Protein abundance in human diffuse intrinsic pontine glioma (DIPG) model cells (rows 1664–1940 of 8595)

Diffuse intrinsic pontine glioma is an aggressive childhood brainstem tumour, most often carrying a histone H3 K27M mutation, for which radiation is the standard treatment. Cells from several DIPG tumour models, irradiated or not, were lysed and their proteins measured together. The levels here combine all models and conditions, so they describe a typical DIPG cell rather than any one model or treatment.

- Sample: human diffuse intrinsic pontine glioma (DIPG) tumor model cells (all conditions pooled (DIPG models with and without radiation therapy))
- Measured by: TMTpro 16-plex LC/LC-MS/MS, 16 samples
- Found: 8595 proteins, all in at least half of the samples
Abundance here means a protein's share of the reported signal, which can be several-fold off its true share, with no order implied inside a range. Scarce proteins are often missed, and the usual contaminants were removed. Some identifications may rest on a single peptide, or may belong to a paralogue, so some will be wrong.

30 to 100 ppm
{"Gene": "A0A0B4J203", "Description": "Receptor protein-tyrosine kinase"}
{"Gene": "ABHD12", "Description": "Lysophosphatidylserine lipase ABHD12"}
{"Gene": "ABI2", "Description": "Abl interactor 2"}
{"Gene": "ACAA2", "Description": "3-ketoacyl-CoA thiolase, mitochondrial"}
{"Gene": "ACOT9", "Description": "Acyl-coenzyme A thioesterase 9, mitochondrial"}
{"Gene": "ACTL6B", "Description": "Actin-like protein 6B"}
{"Gene": "ADA", "Description": "Adenosine deaminase"}
{"Gene": "ALDH1A2", "Description": "Retinal dehydrogenase 2"}
{"Gene": "AMPH", "Description": "Amphiphysin"}
{"Gene": "ANKS1B", "Description": "Ankyrin repeat and sterile alpha motif domain-containing protein 1B"}
{"Gene": "ANXA7", "Description": "Annexin A7"}
{"Gene": "AP3D1", "Description": "AP-3 complex subunit delta-1"}
{"Gene": "APOO", "Description": "MICOS complex subunit MIC26"}
{"Gene": "ARL3", "Description": "ADP-ribosylation factor-like protein 3"}
{"Gene": "ARL6IP1", "Description": "ADP-ribosylation factor-like protein 6-interacting protein 1"}
{"Gene": "ARMCX3", "Description": "Armadillo repeat-containing X-linked protein 3"}
{"Gene": "ARPC1B", "Description": "Actin-related protein 2/3 complex subunit 1B"}
{"Gene": "ARPC5L", "Description": "Actin-related protein 2/3 complex subunit 5-like protein"}
{"Gene": "ATP5F1E", "Description": "ATP synthase F(1) complex subunit epsilon, mitochondrial"}
{"Gene": "B4DGC1", "Description": "cDNA FLJ59877, highly similar to LAG1 longevity assurance homolog 5"}
{"Gene": "B4DJI8", "Description": "cDNA FLJ59702, highly similar to NADPH--cytochrome P450 reductase"}
{"Gene": "B4DN71", "Description": "cDNA FLJ54105, highly similar to Sulfatase-modifying factor 2"}
{"Gene": "B4DU09", "Description": "cDNA FLJ55295, highly similar to Nuclear factor of activated T-cells,cytoplasmic 4"}
{"Gene": "B4DVS4", "Description": "cDNA FLJ57619, highly similar to Delta 3,5-delta 2,4-dienoyl-CoA isomerase, mitochondrial"}
{"Gene": "B4DW02", "Description": "cDNA FLJ55597, highly similar to Serum paraoxonase/arylesterase 2"}
{"Gene": "B7Z5V0", "Description": "cDNA FLJ53647, highly similar to Four and a half LIM domains protein 1"}
{"Gene": "B7Z6Q6", "Description": "Kinesin-like protein"}
{"Gene": "BASP1", "Description": "Brain acid soluble protein 1"}
{"Gene": "BIN1", "Description": "Myc box-dependent-interacting protein 1"}
{"Gene": "BLVRB", "Description": "Flavin reductase (NADPH)"}
{"Gene": "BPNT1", "Description": "3'(2'),5'-bisphosphate nucleotidase 1"}
{"Gene": "C19orf12", "Description": "Protein C19orf12"}
{"Gene": "C3UMV3", "Description": "EWSR1/NFATC2 fusion protein"}
{"Gene": "CAPNS1", "Description": "Calpain small subunit 1"}
{"Gene": "CASK", "Description": "Peripheral plasma membrane protein CASK"}
{"Gene": "CASP3", "Description": "Caspase-3"}
{"Gene": "CASP7", "Description": "Caspase-7"}
{"Gene": "CAT", "Description": "Catalase"}
{"Gene": "CBR3", "Description": "Carbonyl reductase [NADPH] 3"}
{"Gene": "CBX1", "Description": "Chromobox protein homolog 1"}
{"Gene": "CCDC47", "Description": "PAT complex subunit CCDC47"}
{"Gene": "CDC42BPB", "Description": "Serine/threonine-protein kinase MRCK beta"}
{"Gene": "CDC5L", "Description": "Cell division cycle 5-like protein"}
{"Gene": "CDK6", "Description": "Cyclin-dependent kinase 6"}
{"Gene": "CERS5", "Description": "Ceramide synthase 5"}
{"Gene": "CERT1", "Description": "Ceramide transfer protein"}
{"Gene": "CETN2", "Description": "Centrin-2"}
{"Gene": "CHAMP1", "Description": "Chromosome alignment-maintaining phosphoprotein 1"}
{"Gene": "CHCHD6", "Description": "MICOS complex subunit MIC25"}
{"Gene": "CHERP", "Description": "Calcium homeostasis endoplasmic reticulum protein"}
{"Gene": "CHID1", "Description": "Chitinase domain-containing protein 1"}
{"Gene": "CHMP1A", "Description": "Charged multivesicular body protein 1a"}
{"Gene": "CHMP1B", "Description": "Charged multivesicular body protein 1b"}
{"Gene": "CLASP1", "Description": "CLIP-associating protein 1"}
{"Gene": "COPS5", "Description": "COP9 signalosome complex subunit 5"}
{"Gene": "CORO2B", "Description": "Coronin-2B"}
{"Gene": "COX7C", "Description": "Cytochrome c oxidase subunit 7C, mitochondrial"}
{"Gene": "CPSF7", "Description": "Cleavage and polyadenylation specificity factor subunit 7"}
{"Gene": "CRYAB", "Description": "Alpha-crystallin B chain"}
{"Gene": "CSNK1D", "Description": "Casein kinase I isoform delta"}
{"Gene": "CSNK1E", "Description": "Casein kinase I isoform epsilon"}
{"Gene": "CTSB", "Description": "Cathepsin B"}
{"Gene": "CUL4A", "Description": "Cullin-4A"}
{"Gene": "CUL4B", "Description": "Cullin-4B"}
{"Gene": "CUTA", "Description": "Protein CutA"}
{"Gene": "CZIB", "Description": "CXXC motif containing zinc binding protein"}
{"Gene": "DCLK1", "Description": "Serine/threonine-protein kinase DCLK1"}
{"Gene": "DCTN3", "Description": "Dynactin subunit 3"}
{"Gene": "DDX27", "Description": "Probable ATP-dependent RNA helicase DDX27"}
{"Gene": "DHX16", "Description": "Pre-mRNA-splicing factor ATP-dependent RNA helicase DHX16"}
{"Gene": "DHX8", "Description": "ATP-dependent RNA helicase DHX8"}
{"Gene": "DIAPH1", "Description": "Protein diaphanous homolog 1"}
{"Gene": "DKC1", "Description": "H/ACA ribonucleoprotein complex subunit DKC1"}
{"Gene": "DKFZp686A1195", "Description": "Zona occludens protein 1"}
{"Gene": "DNAJA3", "Description": "DnaJ homolog subfamily A member 3, mitochondrial"}
{"Gene": "DNAJB11", "Description": "DnaJ homolog subfamily B member 11"}
{"Gene": "DNAJC9", "Description": "DnaJ homolog subfamily C member 9"}
{"Gene": "DPM1", "Description": "Dolichol-phosphate mannosyltransferase subunit 1"}
{"Gene": "DRG1", "Description": "Developmentally-regulated GTP-binding protein 1"}
{"Gene": "DUT", "Description": "Deoxyuridine 5'-triphosphate nucleotidohydrolase, mitochondrial"}
{"Gene": "EDC4", "Description": "Enhancer of mRNA-decapping protein 4"}
{"Gene": "EHD4", "Description": "EH domain-containing protein 4"}
{"Gene": "EIF2A", "Description": "Eukaryotic translation initiation factor 2A"}
{"Gene": "EIF3J", "Description": "Eukaryotic translation initiation factor 3 subunit J"}
{"Gene": "EIF4E", "Description": "Eukaryotic translation initiation factor 4E"}
{"Gene": "EMC1", "Description": "ER membrane protein complex subunit 1"}
{"Gene": "EPHX1", "Description": "Epoxide hydrolase 1"}
{"Gene": "ERAP1", "Description": "Endoplasmic reticulum aminopeptidase 1"}
{"Gene": "ERC1", "Description": "ELKS/Rab6-interacting/CAST family member 1"}
{"Gene": "ESD", "Description": "S-formylglutathione hydrolase"}
{"Gene": "ESYT1", "Description": "Extended synaptotagmin-1"}
{"Gene": "ETF1", "Description": "Eukaryotic peptide chain release factor subunit 1"}
{"Gene": "EVC2", "Description": "Limbin"}
{"Gene": "EWSR1", "Description": "RNA-binding protein EWS"}
{"Gene": "EXOSC7", "Description": "Exosome complex component RRP42"}
{"Gene": "FAF1", "Description": "FAS-associated factor 1"}
{"Gene": "FERMT2", "Description": "Fermitin family homolog 2"}
{"Gene": "FGD6", "Description": "FGD6"}
{"Gene": "FIP1L1", "Description": "Pre-mRNA 3'-end-processing factor FIP1"}
{"Gene": "FN3KRP", "Description": "Ketosamine-3-kinase"}
{"Gene": "FTO", "Description": "Alpha-ketoglutarate-dependent dioxygenase FTO"}
{"Gene": "GABARAPL2", "Description": "Gamma-aminobutyric acid receptor-associated protein-like 2"}
{"Gene": "GAK", "Description": "Cyclin-G-associated kinase"}
{"Gene": "GALNT2", "Description": "Polypeptide N-acetylgalactosaminyltransferase 2"}
{"Gene": "GFM1", "Description": "Elongation factor G, mitochondrial"}
{"Gene": "GIPC2", "Description": "PDZ domain-containing protein GIPC2"}
{"Gene": "GLIPR2", "Description": "Golgi-associated plant pathogenesis-related protein 1"}
{"Gene": "GMFB", "Description": "Glia maturation factor beta"}
{"Gene": "GNA12", "Description": "Guanine nucleotide-binding protein subunit alpha-12"}
{"Gene": "GNAZ", "Description": "Guanine nucleotide-binding protein G(z) subunit alpha"}
{"Gene": "GNG5", "Description": "Guanine nucleotide-binding protein G(I)/G(S)/G(O) subunit gamma-5"}
{"Gene": "GOLGA3", "Description": "Golgin subfamily A member 3"}
{"Gene": "GRB2", "Description": "Growth factor receptor-bound protein 2"}
{"Gene": "HINT2", "Description": "Adenosine 5'-monophosphoramidase HINT2"}
{"Gene": "HIP1", "Description": "Huntingtin-interacting protein 1"}
{"Gene": "HK2", "Description": "Hexokinase-2"}
{"Gene": "HMBS", "Description": "Porphobilinogen deaminase"}
{"Gene": "IARS2", "Description": "Isoleucine--tRNA ligase, mitochondrial"}
{"Gene": "IDH3A", "Description": "Isocitrate dehydrogenase [NAD] subunit alpha, mitochondrial"}
{"Gene": "IFT27", "Description": "Intraflagellar transport protein 27 homolog"}
{"Gene": "IMPA1", "Description": "Inositol monophosphatase 1"}
{"Gene": "IRGQ", "Description": "Immunity-related GTPase family Q protein"}
{"Gene": "KDM1A", "Description": "Lysine-specific histone demethylase 1A"}
{"Gene": "KIF2C", "Description": "Kinesin-like protein KIF2C"}
{"Gene": "KPNA3", "Description": "Importin subunit alpha-4"}
{"Gene": "KPNA4", "Description": "Importin subunit alpha-3"}
{"Gene": "KPNA6", "Description": "Importin subunit alpha-7"}
{"Gene": "LGALS3BP", "Description": "Galectin-3-binding protein"}
{"Gene": "LIG3", "Description": "DNA ligase 3"}
{"Gene": "LMO4", "Description": "LIM domain transcription factor LMO4"}
{"Gene": "LRRC40", "Description": "Leucine-rich repeat-containing protein 40"}
{"Gene": "MAD1L1", "Description": "Mitotic spindle assembly checkpoint protein MAD1"}
{"Gene": "MBOAT7", "Description": "Membrane-bound acylglycerophosphatidylinositol O-acyltransferase MBOAT7"}
{"Gene": "METAP1", "Description": "Methionine aminopeptidase 1"}
{"Gene": "MKI67", "Description": "Proliferation marker protein Ki-67"}
{"Gene": "MPHOSPH6", "Description": "M-phase phosphoprotein 6"}
{"Gene": "MRPS26", "Description": "Small ribosomal subunit protein mS26"}
{"Gene": "MTHFD2", "Description": "Bifunctional methylenetetrahydrofolate dehydrogenase/cyclohydrolase, mitochondrial"}
{"Gene": "NAA10", "Description": "N-alpha-acetyltransferase 10"}
{"Gene": "NAA16", "Description": "N-alpha-acetyltransferase 16, NatA auxiliary subunit"}
{"Gene": "NAB2", "Description": "NGFI-A-binding protein 2"}
{"Gene": "NAGK", "Description": "N-acetyl-D-glucosamine kinase"}
{"Gene": "NAPG", "Description": "Gamma-soluble NSF attachment protein"}
{"Gene": "NCBP2", "Description": "Nuclear cap-binding protein subunit 2"}
{"Gene": "NDUFA2", "Description": "NADH dehydrogenase [ubiquinone] 1 alpha subcomplex subunit 2"}
{"Gene": "NDUFA9", "Description": "NADH dehydrogenase [ubiquinone] 1 alpha subcomplex subunit 9, mitochondrial"}
{"Gene": "NDUFAB1", "Description": "Acyl carrier protein, mitochondrial"}
{"Gene": "NDUFAF2", "Description": "NADH dehydrogenase [ubiquinone] 1 alpha subcomplex assembly factor 2"}
{"Gene": "NDUFS2", "Description": "NADH dehydrogenase [ubiquinone] iron-sulfur protein 2, mitochondrial"}
{"Gene": "NDUFS7", "Description": "NADH dehydrogenase [ubiquinone] iron-sulfur protein 7, mitochondrial"}
{"Gene": "NFATC1", "Description": "Nuclear factor of activated T-cells, cytoplasmic 1"}
{"Gene": "NFATC3", "Description": "Nuclear factor of activated T-cells, cytoplasmic 3"}
{"Gene": "NHERF1", "Description": "Na(+)/H(+) exchange regulatory cofactor NHE-RF1"}
{"Gene": "NIBAN2", "Description": "Protein Niban 2"}
{"Gene": "NMT1", "Description": "Glycylpeptide N-tetradecanoyltransferase 1"}
{"Gene": "NOC3L", "Description": "Nucleolar complex protein 3 homolog"}
{"Gene": "NOP58", "Description": "Nucleolar protein 58"}
{"Gene": "NT5DC2", "Description": "5'-nucleotidase domain-containing protein 2"}
{"Gene": "NUDCD1", "Description": "NudC domain-containing protein 1"}
{"Gene": "NUDCD3", "Description": "NudC domain-containing protein 3"}
{"Gene": "NUP98", "Description": "Nuclear pore complex protein Nup98-Nup96"}
{"Gene": "OGDHL", "Description": "2-oxoglutarate dehydrogenase-like, mitochondrial"}
{"Gene": "PABPC5", "Description": "Polyadenylate-binding protein 5"}
{"Gene": "PALS2", "Description": "Protein PALS2"}
{"Gene": "PBK", "Description": "Lymphokine-activated killer T-cell-originated protein kinase"}
{"Gene": "PC", "Description": "Pyruvate carboxylase, mitochondrial"}
{"Gene": "PCNP", "Description": "PEST proteolytic signal-containing nuclear protein"}
{"Gene": "PCYT2", "Description": "Ethanolamine-phosphate cytidylyltransferase"}
{"Gene": "PDIA5", "Description": "Protein disulfide-isomerase A5"}
{"Gene": "PDS5B", "Description": "Sister chromatid cohesion protein PDS5 homolog B"}
{"Gene": "PDXK", "Description": "Pyridoxal kinase"}
{"Gene": "PES1", "Description": "Pescadillo homolog"}
{"Gene": "PGLS", "Description": "6-phosphogluconolactonase"}
{"Gene": "PHF6", "Description": "PHD finger protein 6"}
{"Gene": "PIGS", "Description": "GPI-anchor transamidase component PIGS"}
{"Gene": "PIP4K2B", "Description": "Phosphatidylinositol 5-phosphate 4-kinase type-2 beta"}
{"Gene": "PLD3", "Description": "5'-3' exonuclease PLD3"}
{"Gene": "PLPBP", "Description": "Pyridoxal phosphate homeostasis protein"}
{"Gene": "PLRG1", "Description": "Pleiotropic regulator 1"}
{"Gene": "PNP", "Description": "Purine nucleoside phosphorylase"}
{"Gene": "POLDIP3", "Description": "Polymerase delta-interacting protein 3"}
{"Gene": "POLR2A", "Description": "DNA-directed RNA polymerase II subunit RPB1"}
{"Gene": "PON2", "Description": "Serum paraoxonase/arylesterase 2"}
{"Gene": "PPA2", "Description": "Inorganic pyrophosphatase 2, mitochondrial"}
{"Gene": "PPIG", "Description": "Peptidyl-prolyl cis-trans isomerase G"}
{"Gene": "PPP1R12A", "Description": "Protein phosphatase 1 regulatory subunit 12A"}
{"Gene": "PRAF2", "Description": "PRA1 family protein 2"}
{"Gene": "PREX1", "Description": "Phosphatidylinositol 3,4,5-trisphosphate-dependent Rac exchanger 1 protein"}
{"Gene": "PRKACB", "Description": "cAMP-dependent protein kinase catalytic subunit beta"}
{"Gene": "PRKAG1", "Description": "5'-AMP-activated protein kinase subunit gamma-1"}
{"Gene": "PRKAR2A", "Description": "cAMP-dependent protein kinase type II-alpha regulatory subunit"}
{"Gene": "PSMB4", "Description": "Proteasome subunit beta type-4"}
{"Gene": "PSMB5", "Description": "Proteasome subunit beta type-5"}
{"Gene": "PSMD5", "Description": "26S proteasome non-ATPase regulatory subunit 5"}
{"Gene": "PTPN11", "Description": "Tyrosine-protein phosphatase non-receptor type 11"}
{"Gene": "PTPRZ1", "Description": "Protein-tyrosine-phosphatase"}
{"Gene": "PUS7", "Description": "Pseudouridylate synthase 7 homolog"}
{"Gene": "PXN", "Description": "Paxillin"}
{"Gene": "Q59FC9", "Description": "Enigma homolog"}
{"Gene": "Q6ZP45", "Description": "High mobility group AT-hook protein 1"}
{"Gene": "Q6ZQU3", "Description": "cDNA FLJ46889 fis, clone UTERU3017995, highly similar to Homo sapiens likely ortholog of rat p47 (p47)"}
{"Gene": "QKI", "Description": "KH domain-containing RNA-binding protein QKI"}
{"Gene": "RAB3GAP2", "Description": "Rab3 GTPase-activating protein non-catalytic subunit"}
{"Gene": "RAD21", "Description": "Double-strand-break repair protein rad21 homolog"}
{"Gene": "RBM23", "Description": "Probable RNA-binding protein 23"}
{"Gene": "RBM4", "Description": "RNA-binding protein 4"}
{"Gene": "RBM4B", "Description": "RNA-binding protein 4B"}
{"Gene": "RBM5", "Description": "RNA-binding protein 5"}
{"Gene": "RMDN3", "Description": "Regulator of microtubule dynamics protein 3"}
{"Gene": "RNF40", "Description": "E3 ubiquitin-protein ligase BRE1B"}
{"Gene": "RPRD1B", "Description": "Regulation of nuclear pre-mRNA domain-containing protein 1B"}
{"Gene": "RPS6KA1", "Description": "Ribosomal protein S6 kinase alpha-1"}
{"Gene": "RPS6KA2", "Description": "Ribosomal protein S6 kinase alpha-2"}
{"Gene": "RPS6KA3", "Description": "Ribosomal protein S6 kinase alpha-3"}
{"Gene": "RRP15", "Description": "RRP15-like protein"}
{"Gene": "RRS1", "Description": "Ribosome biogenesis regulatory protein homolog"}
{"Gene": "RSL1D1", "Description": "Ribosomal L1 domain-containing protein 1"}
{"Gene": "RUFY1", "Description": "RUN and FYVE domain-containing protein 1"}
{"Gene": "RUFY3", "Description": "Protein RUFY3"}
{"Gene": "SAMM50", "Description": "Sorting and assembly machinery component 50 homolog"}
{"Gene": "SCP2", "Description": "Sterol carrier protein 2"}
{"Gene": "SCRIB", "Description": "Protein scribble homolog"}
{"Gene": "SF3A2", "Description": "Splicing factor 3A subunit 2"}
{"Gene": "SLC1A3", "Description": "Excitatory amino acid transporter 1"}
{"Gene": "SLIRP", "Description": "SRA stem-loop-interacting RNA-binding protein, mitochondrial"}
{"Gene": "SNW1", "Description": "SNW domain-containing protein 1"}
{"Gene": "SNX5", "Description": "Sorting nexin-5"}
{"Gene": "SRPK2", "Description": "SRSF protein kinase 2"}
{"Gene": "SRSF12", "Description": "Serine/arginine-rich splicing factor 12"}
{"Gene": "STAG2", "Description": "Cohesin subunit SA-2"}
{"Gene": "STAU2", "Description": "Double-stranded RNA-binding protein Staufen homolog 2"}
{"Gene": "STXBP1", "Description": "Syntaxin-binding protein 1"}
{"Gene": "SUCLA2", "Description": "Succinate--CoA ligase [ADP-forming] subunit beta, mitochondrial"}
{"Gene": "SUGP2", "Description": "SURP and G-patch domain-containing protein 2"}
{"Gene": "SUMF2", "Description": "Inactive C-alpha-formylglycine-generating enzyme 2"}
{"Gene": "TBL1X", "Description": "F-box-like/WD repeat-containing protein TBL1X"}
{"Gene": "TBL2", "Description": "Transducin beta-like protein 2"}
{"Gene": "TCOF1", "Description": "Treacle protein"}
{"Gene": "TEX15", "Description": "Testis-expressed protein 15"}
{"Gene": "THEM6", "Description": "Protein THEM6"}
{"Gene": "THOC2", "Description": "THO complex subunit 2"}
{"Gene": "THOC3", "Description": "THO complex subunit 3"}
{"Gene": "TIAL1", "Description": "Nucleolysin TIAR"}
{"Gene": "TJP1", "Description": "Tight junction protein 1"}
{"Gene": "TM9SF3", "Description": "Transmembrane 9 superfamily member 3"}
{"Gene": "TMEM263", "Description": "Transmembrane protein 263"}
{"Gene": "TMSB15A", "Description": "Thymosin beta-15A"}
{"Gene": "TMX3", "Description": "Protein disulfide-isomerase TMX3"}
{"Gene": "TOM1", "Description": "Target of Myb1 membrane trafficking protein"}
{"Gene": "TOMM34", "Description": "Mitochondrial import receptor subunit TOM34"}
{"Gene": "TP53", "Description": "Cellular tumor antigen p53"}
{"Gene": "TP53BP1", "Description": "TP53-binding protein 1"}
{"Gene": "TPD52L2", "Description": "Tumor protein D54"}
{"Gene": "TRMT112", "Description": "Multifunctional methyltransferase subunit TRM112-like protein"}
{"Gene": "TRO", "Description": "Trophinin"}
{"Gene": "TSC22D1", "Description": "TSC22 domain family protein 1"}
{"Gene": "TSC22D2", "Description": "TSC22 domain family protein 2"}
{"Gene": "TSC22D4", "Description": "TSC22 domain family protein 4"}
{"Gene": "TTC1", "Description": "Tetratricopeptide repeat protein 1"}
{"Gene": "TUBG1", "Description": "Tubulin gamma-1 chain"}
{"Gene": "TXNL1", "Description": "Thioredoxin-like protein 1"}
{"Gene": "U2SURP", "Description": "U2 snRNP-associated SURP motif-containing protein"}
{"Gene": "UBE2Z", "Description": "Ubiquitin-conjugating enzyme E2 Z"}
{"Gene": "UBQLN2", "Description": "Ubiquilin-2"}
{"Gene": "UBQLN4", "Description": "Ubiquilin-4"}
{"Gene": "UBR4", "Description": "E3 ubiquitin-protein ligase UBR4"}
{"Gene": "UCHL5", "Description": "Ubiquitin carboxyl-terminal hydrolase isozyme L5"}
{"Gene": "UHRF1", "Description": "E3 ubiquitin-protein ligase UHRF1"}
{"Gene": "UMPS", "Description": "Uridine 5'-monophosphate synthase"}
{"Gene": "USP10", "Description": "Ubiquitin carboxyl-terminal hydrolase 10"}
{"Gene": "WDR18", "Description": "WD repeat-containing protein 18"}
{"Gene": "XPO5", "Description": "Exportin-5"}
{"Gene": "XPO7", "Description": "Exportin-7"}
{"Gene": "YES1", "Description": "Tyrosine-protein kinase Yes"}
{"Gene": "ZC3HAV1", "Description": "Zinc finger CCCH-type antiviral protein 1"}
{"Gene": "ZFR", "Description": "Zinc finger RNA-binding protein"}
{"Gene": "ZNF354B", "Description": "Zinc finger protein 354B"}